Glycine max Beta-galactosidase (GLYMA_08G111000)

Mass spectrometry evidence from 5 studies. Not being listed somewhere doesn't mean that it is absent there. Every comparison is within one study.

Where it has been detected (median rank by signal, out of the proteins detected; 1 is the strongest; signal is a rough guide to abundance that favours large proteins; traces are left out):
seed	#1300 of 3500 (1 study)
alternative protein food	#1800 of 4300 (1 study)
leaf	#2100 of 4500 (2 studies, 1100 to 3100)
root	#2400 of 5500 (1 study)